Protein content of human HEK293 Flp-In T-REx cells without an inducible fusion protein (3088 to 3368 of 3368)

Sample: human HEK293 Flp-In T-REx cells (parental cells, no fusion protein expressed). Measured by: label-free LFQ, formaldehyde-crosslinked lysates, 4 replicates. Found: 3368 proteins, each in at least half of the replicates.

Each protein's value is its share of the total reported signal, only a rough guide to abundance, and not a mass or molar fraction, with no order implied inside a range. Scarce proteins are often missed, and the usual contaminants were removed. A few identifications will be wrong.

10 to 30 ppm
- BTN2A1, Butyrophilin subfamily 2 member A1 [Q7KYR7]
- CASP7, Caspase-7 [P55210]
- CEP41, Centrosomal protein of 41 kDa [Q9BYV8]
- CLIP1, CAP-Gly domain-containing linker protein 1 [P30622]
- EEF1A2, Elongation factor 1-alpha 2 [Q05639]
- EML1, Echinoderm microtubule-associated protein-like 1 [O00423]
- ERI1, 3'-5' exoribonuclease 1 [Q8IV48]
- MALT1, Mucosa-associated lymphoid tissue lymphoma translocation protein 1 [Q9UDY8]
- MATR3, Matrin-3 [P43243]
- NR2C2AP, Nuclear receptor 2C2-associated protein [Q86WQ0]
- PRUNE1, Exopolyphosphatase PRUNE1 [Q86TP1]
- PURA, Transcriptional activator protein Pur-alpha [Q00577]
- RBM10, RNA-binding protein 10 [P98175]
- SELENOF, Selenoprotein F [O60613]
- SQOR, Sulfide:quinone oxidoreductase, mitochondrial [Q9Y6N5]
- STARD7, StAR-related lipid transfer protein 7, mitochondrial [Q9NQZ5]
- SYVN1, E3 ubiquitin-protein ligase synoviolin [Q86TM6]
- TIMM9, Mitochondrial import inner membrane translocase subunit Tim9 [Q9Y5J7]
- TTC27, Tetratricopeptide repeat protein 27 [Q6P3X3]

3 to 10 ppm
- ABCB6, ATP-binding cassette sub-family B member 6 [Q9NP58]
- ABHD11, sn-1-specific diacylglycerol lipase ABHD11 [Q8NFV4]
- ABI2, Abl interactor 2 [Q9NYB9]
- ACYP2, Acylphosphatase-2 [P14621]
- AFG2B, ATPase family gene 2 protein homolog B [Q9BVQ7]
- ALKBH4, Alpha-ketoglutarate-dependent dioxygenase alkB homolog 4 [Q9NXW9]
- ANK3, Ankyrin-3 [Q12955]
- ANO10, Anoctamin-10 [Q9NW15]
- AP3S2, AP-3 complex subunit sigma-2 [P59780]
- APBB1, Amyloid beta precursor protein binding family B member 1 [O00213]
- ARFGEF1, Brefeldin A-inhibited guanine nucleotide-exchange protein 1 [Q9Y6D6]
- ARG1, Arginase-1 [P05089]
- ARID1A, AT-rich interactive domain-containing protein 1A [O14497]
- ARL15, ADP-ribosylation factor-like protein 15 [Q9NXU5]
- ARL5B, ADP-ribosylation factor-like protein 5B [Q96KC2]
- ARMCX3, Armadillo repeat-containing X-linked protein 3 [Q9UH62]
- ARPC1B, Actin-related protein 2/3 complex subunit 1B [O15143]
- ARPP19, cAMP-regulated phosphoprotein 19 [P56211]
- ARV1, Protein ARV1 [Q9H2C2]
- ASB6, Ankyrin repeat and SOCS box protein 6 [Q9NWX5]
- ASCC1, Activating signal cointegrator 1 complex subunit 1 [Q8N9N2]
- ASRGL1, Isoaspartyl peptidase/L-asparaginase [Q7L266]
- AURKA, Aurora kinase A [O14965]
- BABAM2, BRISC and BRCA1-A complex member 2 [Q9NXR7]
- BACC1, BPTF-associated chromatin complex component 1 [Q8IXM2]
- BCAP29, B-cell receptor-associated protein 29 [Q9UHQ4]
- BLOC1S1, Biogenesis of lysosome-related organelles complex 1 subunit 1 [P78537]
- BUD31, Protein BUD31 homolog [P41223]
- CA8, Carbonic anhydrase-related protein [P35219]
- CAB39, Calcium-binding protein 39 [Q9Y376]
- CAMK2G, Calcium/calmodulin-dependent protein kinase type II subunit gamma [Q13555]
- CBL, E3 ubiquitin-protein ligase CBL [P22681]
- CCDC50, Coiled-coil domain-containing protein 50 [Q8IVM0]
- CCNK, Cyclin-K [O75909]
- CCZ1B/CCZ1, Vacuolar fusion protein CCZ1 homolog B [P86790]
- CD2BP2, CD2 antigen cytoplasmic tail-binding protein 2 [O95400]
- CDK9, Cyclin-dependent kinase 9 [P50750]
- CETN2, Centrin-2 [P41208]
- CFAP298, Cilia- and flagella-associated protein 298 [P57076]
- CHAC2, Glutathione-specific gamma-glutamylcyclotransferase 2 [Q8WUX2]
- CHMP2A, Charged multivesicular body protein 2a [O43633]
- CHMP5, Charged multivesicular body protein 5 [Q9NZZ3]
- CIAO3, Cytosolic iron-sulfur assembly component 3 [Q9H6Q4]
- CLCN3, H(+)/Cl(-) exchange transporter 3 [P51790]
- COMMD2, COMM domain-containing protein 2 [Q86X83]
- CPE, Carboxypeptidase E [P16870]
- CPSF7, Cleavage and polyadenylation specificity factor subunit 7 [Q8N684]
- CRBN, Protein cereblon [Q96SW2]
- CRIPT, Cysteine-rich PDZ-binding protein [Q9P021]
- CRYZL1, Quinone oxidoreductase-like protein 1 [O95825]
- CTNNA2, Catenin alpha-2 [P26232]
- DDX41, Probable ATP-dependent RNA helicase DDX41 [Q9UJV9]
- DGLUCY, D-glutamate cyclase, mitochondrial [Q7Z3D6]
- DIP2B, Disco-interacting protein 2 homolog B [Q9P265]
- DLG1, Disks large homolog 1 [Q12959]
- DTNBP1, Dysbindin [Q96EV8]
- DYNC2H1, Cytoplasmic dynein 2 heavy chain 1 [Q8NCM8]
- DYNLL2, Dynein light chain 2, cytoplasmic [Q96FJ2]
- EFNB2, Ephrin-B2 [P52799]
- ERAP1, Endoplasmic reticulum aminopeptidase 1 [Q9NZ08]
- ERVK3-1, Endogenous retrovirus group K3 member 1 [B3KNS4]
- EXOC2, Exocyst complex component 2 [Q96KP1]
- EXOSC2, Exosome complex component RRP4 [Q13868]
- EXOSC7, Exosome complex component RRP42 [Q15024]
- FAH, Fumarylacetoacetase [P16930]
- FAS, Tumor necrosis factor receptor superfamily member 6 [P25445]
- FEM1B, Protein fem-1 homolog B [Q9UK73]
- FKBP9, Peptidyl-prolyl cis-trans isomerase FKBP9 [O95302]
- FKRP, Ribitol 5-phosphate transferase FKRP [Q9H9S5]
- FNTB, Protein farnesyltransferase subunit beta [P49356]
- FSTL1, Follistatin-related protein 1 [Q12841]
- GALNT1, Polypeptide N-acetylgalactosaminyltransferase 1 [Q10472]
- GCSH, Glycine cleavage system H protein, mitochondrial [P23434]
- GDAP1, Ganglioside-induced differentiation-associated protein 1 [Q8TB36]
- GGPS1, Geranylgeranyl pyrophosphate synthase [O95749]
- GGT7, Glutathione hydrolase 7 [Q9UJ14]
- GLMP, Glycosylated lysosomal membrane protein [Q8WWB7]
- GOLGA7, Golgin subfamily A member 7 [Q7Z5G4]
- GON7, EKC/KEOPS complex subunit GON7 [Q9BXV9]
- GPALPP1, GPALPP motifs-containing protein 1 [Q8IXQ4]
- GPAT3, Glycerol-3-phosphate acyltransferase 3 [Q53EU6]
- GRK6, G protein-coupled receptor kinase 6 [P43250]
- GRN, Progranulin [P28799]
- GYG1, Glycogenin-1 [P46976]
- HAUS6, HAUS augmin-like complex subunit 6 [Q7Z4H7]
- HDHD2, Haloacid dehalogenase-like hydrolase domain-containing protein 2 [Q9H0R4]
- HEATR1, HEAT repeat-containing protein 1 [Q9H583]
- HERC2/HERC2P3, E3 ubiquitin-protein ligase HERC2 [O95714]
- HLA-B, HLA class I histocompatibility antigen, B alpha chain [P01889]
- HMBS, Porphobilinogen deaminase [P08397]
- HPCAL1, Hippocalcin-like protein 1 [P37235]
- HPF1, Histone PARylation factor 1 [Q9NWY4]
- HRAS, GTPase HRas [P01112]
- HSD17B7, 3-keto-steroid reductase/17-beta-hydroxysteroid dehydrogenase 7 [P56937]
- HSD17B8, (3R)-3-hydroxyacyl-CoA dehydrogenase [Q92506]
- ILK, Scaffold protein ILK [Q13418]
- INPP5K, Inositol polyphosphate 5-phosphatase K [Q9BT40]
- ITGA5, Integrin alpha-5 [P08648]
- ITPR2, Inositol 1,4,5-trisphosphate-gated calcium channel ITPR2 [Q14571]
- IWS1, Protein IWS1 homolog [Q96ST2]
- KCMF1, E3 ubiquitin-protein ligase KCMF1 [Q9P0J7]
- KDM1A, Lysine-specific histone demethylase 1A [O60341]
- KIF4A, Chromosome-associated kinesin KIF4A [O95239]
- LAMTOR3, Ragulator complex protein LAMTOR3 [Q9UHA4]
- LDAH, Lipid droplet-associated hydrolase [Q9H6V9]
- LDLR, Low-density lipoprotein receptor [P01130]
- LIMD1, LIM domain-containing protein 1 [Q9UGP4]
- LMNA, Prelamin-A/C [P02545]
- LONP2, Lon protease homolog 2, peroxisomal [Q86WA8]
- LRWD1, Leucine-rich repeat and WD repeat-containing protein 1 [Q9UFC0]
- LSM6, U6 snRNA-associated Sm-like protein LSm6 [P62312]
- LYZ, Lysozyme C [P61626]
- MAP4K5, Mitogen-activated protein kinase kinase kinase kinase 5 [Q9Y4K4]
- MBD3, Methyl-CpG-binding domain protein 3 [O95983]
- MCL1, Induced myeloid leukemia cell differentiation protein Mcl-1 [Q07820]
- MCUB, Calcium uniporter regulatory subunit MCUb, mitochondrial [Q9NWR8]
- MET, Hepatocyte growth factor receptor [P08581]
- METAP1D, Methionine aminopeptidase 1D, mitochondrial [Q6UB28]
- MKLN1, Muskelin [Q9UL63]
- MKRN2, E3 ubiquitin-protein ligase makorin-2 [Q9H000]
- MLLT11, Protein AF1q [Q13015]
- MLYCD, Malonyl-CoA decarboxylase, mitochondrial [O95822]
- MPG, DNA-3-methyladenine glycosylase [P29372]
- MRM2, rRNA methyltransferase 2, mitochondrial [Q9UI43]
- MTRR, Methionine synthase reductase [Q9UBK8]
- MZT2B/MZT2A, Mitotic-spindle organizing protein 2B [Q6NZ67]
- NCCRP1, F-box only protein 50 [Q6ZVX7]
- NDUFAF5, Arginine-hydroxylase NDUFAF5, mitochondrial [Q5TEU4]
- NEDD1, Protein NEDD1 [Q8NHV4]
- NEMP1, Nuclear envelope integral membrane protein 1 [O14524]
- NFKBIB, NF-kappa-B inhibitor beta [Q15653]
- NHP2, H/ACA ribonucleoprotein complex subunit 2 [Q9NX24]
- NME6, Nucleoside diphosphate kinase 6 [O75414]
- NOPCHAP1, NOP protein chaperone 1 [Q8N5I9]
- NPTX1, Neuronal pentraxin-1 [Q15818]
- NUBPL, Iron-sulfur cluster transfer protein NUBPL [Q8TB37]
- NUDT16L1, Tudor-interacting repair regulator protein [Q9BRJ7]
- NUF2, Kinetochore protein Nuf2 [Q9BZD4]
- NUP107, Nuclear pore complex protein Nup107 [P57740]
- NUP58, Nucleoporin p58/p45 [Q9BVL2]
- NUS1, Dehydrodolichyl diphosphate synthase complex subunit NUS1 [Q96E22]
- OGFOD3, 2-oxoglutarate and iron-dependent oxygenase domain-containing protein 3 [Q6PK18]
- ORC3, Origin recognition complex subunit 3 [Q9UBD5]
- OSBPL6, Oxysterol-binding protein-related protein 6 [Q9BZF3]
- OSGEPL1, tRNA N6-adenosine threonylcarbamoyltransferase, mitochondrial [Q9H4B0]
- OSTF1, Osteoclast-stimulating factor 1 [Q92882]
- OVCA2, Esterase OVCA2 [Q8WZ82]
- P3H4, Endoplasmic reticulum protein SC65 [Q92791]
- PACC1, Proton-activated chloride channel [Q9H813]
- PAF1, RNA polymerase II-associated factor 1 homolog [Q8N7H5]
- PARL, Presenilin-associated rhomboid-like protein, mitochondrial [Q9H300]
- PCDH7, Protocadherin-7 [O60245]
- PDCD2, Programmed cell death protein 2 [Q16342]
- PDE6D, Retinal rod rhodopsin-sensitive cGMP 3',5'-cyclic phosphodiesterase subunit delta [O43924]
- PDLIM7, PDZ and LIM domain protein 7 [Q9NR12]
- PDSS1, All trans-polyprenyl-diphosphate synthase PDSS1 [Q5T2R2]
- PGS1, CDP-diacylglycerol--glycerol-3-phosphate 3-phosphatidyltransferase, mitochondrial [Q32NB8]
- PHKA2, Phosphorylase b kinase regulatory subunit alpha, liver isoform [P46019]
- PIGO, GPI ethanolamine phosphate transferase 3, catalytic subunit [Q8TEQ8]
- PKP1, Plakophilin-1 [Q13835]
- PLXNA1, Plexin-A1 [Q9UIW2]
- POLR1D, DNA-directed RNA polymerases I and III subunit RPAC2 [P0DPB6]
- POLR3A, DNA-directed RNA polymerase III subunit RPC1 [O14802]
- POMGNT1, Protein O-linked-mannose beta-1,2-N-acetylglucosaminyltransferase 1 [Q8WZA1]
- POP1, Ribonucleases P/MRP protein subunit POP1 [Q99575]
- PPIC, Peptidyl-prolyl cis-trans isomerase C [P45877]
- PPP1R14B, Protein phosphatase 1 regulatory subunit 14B [Q96C90]
- PPP2R5C, Serine/threonine-protein phosphatase 2A 56 kDa regulatory subunit gamma isoform [Q13362]
- PROCR, Endothelial protein C receptor [Q9UNN8]
- PRPF38A, Pre-mRNA-splicing factor 38A [Q8NAV1]
- PSME3IP1, PSME3-interacting protein [Q9GZU8]
- PURB, Transcriptional regulator protein Pur-beta [Q96QR8]
- QKI, KH domain-containing RNA-binding protein QKI [Q96PU8]
- QPCTL, Glutaminyl-peptide cyclotransferase-like protein [Q9NXS2]
- RAB31, Ras-related protein Rab-31 [Q13636]
- RAB3B, Ras-related protein Rab-3B [P20337]
- RABEP1, Rab GTPase-binding effector protein 1 [Q15276]
- RABGEF1, Rab5 GDP/GTP exchange factor [Q9UJ41]
- RAMACL/RAMAC, RNA guanine-N7 methyltransferase-activating subunit-like protein [A0A3B3IU46]
- RB1, Retinoblastoma-associated protein [P06400]
- RBM17, Splicing factor 45 [Q96I25]
- RBM22, Pre-mRNA-splicing factor RBM22 [Q9NW64]
- RIOX1, Ribosomal oxygenase 1 [Q9H6W3]
- RLIG1, RNA ligase 1 [Q8N999]
- RNF214, RING finger protein 214 [Q8ND24]
- RP2, Protein XRP2 [O75695]
- RPUSD3, Mitochondrial mRNA pseudouridine synthase RPUSD3 [Q6P087]
- RRAGA/RRAGB, Ras-related GTP-binding protein A [Q7L523]
- RSU1, Ras suppressor protein 1 [Q15404]
- RTF2, Replication termination factor 2 [Q9BY42]
- S100A10, Protein S100-A10 [P60903]
- S100A11, Protein S100-A11 [P31949]
- S100A8, Protein S100-A8 [P05109]
- S100A9, Protein S100-A9 [P06702]
- SBNO1/SBNO2, Protein strawberry notch homolog 1 [A3KN83]
- SCFD2, Sec1 family domain-containing protein 2 [Q8WU76]
- SEC61A2, Protein transport protein Sec61 subunit alpha isoform 2 [Q9H9S3]
- SFSWAP, Splicing factor, suppressor of white-apricot homolog [Q12872]
- SHC1, SHC-transforming protein 1 [P29353]
- SLC12A9, Solute carrier family 12 member 9 [Q9BXP2]
- SLC25A17, Peroxisomal membrane protein PMP34 [O43808]
- SLC9A6, Sodium/hydrogen exchanger 6 [Q92581]
- SNX17, Sorting nexin-17 [Q15036]
- SPC24, Kinetochore protein Spc24 [K7EJH0]
- SRA1, Steroid receptor RNA activator 1 [Q9HD15]
- SRPK2, SRSF protein kinase 2 [P78362]
- SRSF9, Serine/arginine-rich splicing factor 9 [Q13242]
- SSNA1, Microtubule nucleation factor SSNA1 [O43805]
- TAF10, Transcription initiation factor TFIID subunit 10 [Q12962]
- TAF15, TATA-binding protein-associated factor 2N [Q92804]
- TBC1D10B, TBC1 domain family member 10B [Q4KMP7]
- TIPIN, TIMELESS-interacting protein [Q9BVW5]
- TMEM161A, Transmembrane protein 161A [Q9NX61]
- TMEM223, Transmembrane protein 223 [A0PJW6]
- TOE1, Target of EGR1 protein 1 [Q96GM8]
- TOLLIP, Toll-interacting protein [Q9H0E2]
- TOMM5, Mitochondrial import receptor subunit TOM5 homolog [Q8N4H5]
- TPBG, Trophoblast glycoprotein [Q13641]
- TPRKB, EKC/KEOPS complex subunit TPRKB [Q9Y3C4]
- TRAPPC11, Trafficking protein particle complex subunit 11 [Q7Z392]
- TRMT11, tRNA (guanine(10)-N(2))-methyltransferase TRMT11 [Q7Z4G4]
- TSSC4, U5 small nuclear ribonucleoprotein TSSC4 [Q9Y5U2]
- TWSG1, Twisted gastrulation protein homolog 1 [Q9GZX9]
- UBE2H, Ubiquitin-conjugating enzyme E2 H [P62256]
- USP30, Ubiquitin carboxyl-terminal hydrolase 30 [Q70CQ3]
- USP39, Ubiquitin carboxyl-terminal hydrolase 39 [Q53GS9]
- UTRN, Utrophin [P46939]
- VAMP4, Vesicle-associated membrane protein 4 [O75379]
- VPS25, Vacuolar protein-sorting-associated protein 25 [Q9BRG1]
- VPS33A, Vacuolar protein sorting-associated protein 33A [Q96AX1]
- VPS35L, VPS35 endosomal protein-sorting factor-like [Q7Z3J2]
- VPS37B, Vacuolar protein sorting-associated protein 37B [Q9H9H4]
- VTI1B, Vesicle transport through interaction with t-SNAREs homolog 1B [Q9UEU0]
- WASF2, Actin-binding protein WASF2 [Q9Y6W5]
- WASHC2C/WASHC2A, WASH complex subunit 2C [Q9Y4E1]
- WASHC4, WASH complex subunit 4 [Q2M389]
- WDR48, WD repeat-containing protein 48 [Q8TAF3]
- WDR70, WD repeat-containing protein 70 [Q9NW82]
- WRNIP1, ATPase WRNIP1 [Q96S55]
- YBEY, Endoribonuclease YbeY [P58557]
- YEATS4, YEATS domain-containing protein 4 [O95619]
- ZCCHC3, Zinc finger CCHC domain-containing protein 3 [Q9NUD5]
- ZFAND6, AN1-type zinc finger protein 6 [Q6FIF0]
- ZNF703, Zinc finger protein 703 [Q9H7S9]
- ZNG1A, Zinc-regulated GTPase metalloprotein activator 1A [Q9BRT8]
- ZWILCH, Protein zwilch homolog [Q9H900]

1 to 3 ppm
- C11orf54, Ester hydrolase C11orf54 [Q9H0W9]
- COMTD1, Catechol O-methyltransferase domain-containing protein 1 [Q86VU5]
- DCLK1, Serine/threonine-protein kinase DCLK1 [O15075]
- DDX47, Probable ATP-dependent RNA helicase DDX47 [Q9H0S4]
- DMAC2L, ATP synthase subunit s, mitochondrial [Q99766]
- EPHX4, Epoxide hydrolase 4 [Q8IUS5]
- KLF16, Krueppel-like factor 16 [Q9BXK1]
- MORF4L1, Mortality factor 4-like protein 1 [Q9UBU8]
- NKIRAS2, NF-kappa-B inhibitor-interacting Ras-like protein 2 [Q9NYR9]
- NOP2, 28S rRNA (cytosine(4447)-C(5))-methyltransferase [P46087]
- PPP4R1, Serine/threonine-protein phosphatase 4 regulatory subunit 1 [Q8TF05]
- RFC1, Replication factor C subunit 1 [P35251]
- TMEM209, Transmembrane protein 209 [Q96SK2]
- TRIM32, E3 ubiquitin-protein ligase TRIM32 [Q13049]
- TTC5, Tetratricopeptide repeat protein 5 [Q8N0Z6]

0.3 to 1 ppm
- TOMM6, Mitochondrial import receptor subunit TOM6 homolog [Q96B49]